## xerD, Tyrosine recombinase XerD in Staphylococcus aureus

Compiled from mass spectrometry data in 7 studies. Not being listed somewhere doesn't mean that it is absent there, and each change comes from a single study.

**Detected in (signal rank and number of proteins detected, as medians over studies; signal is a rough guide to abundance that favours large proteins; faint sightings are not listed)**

  cultured cells — #950 of 1700 (4 studies, 770 to 1300)

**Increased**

  pknB deletion vs wild type [Staphylococcus aureus cultures exposed to acidic DMEM]: 2× (n=4)

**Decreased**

  monensin-resistant mutant 1 vs susceptible parent strain [Staphylococcus aureus USA300 JE2 strains grown in Mueller-Hinton broth]: 1.7× (n=2)
  monensin-resistant mutant 2 vs susceptible parent strain [Staphylococcus aureus USA300 JE2 strains grown in Mueller-Hinton broth]: 1.5× (n=2)
  monensin-resistant mutant 3 vs susceptible parent strain [Staphylococcus aureus USA300 JE2 strains grown in Mueller-Hinton broth]: 1.4× (n=2)
  monensin-resistant mutant 4 vs susceptible parent strain [Staphylococcus aureus USA300 JE2 strains grown in Mueller-Hinton broth]: 1.4× (n=2)
  500 µM 2,2-dipyridyl (6 h) vs untreated [Staphylococcus aureus USA300 LAC wild-type cells grown in TSB]: 2.1× (n=3)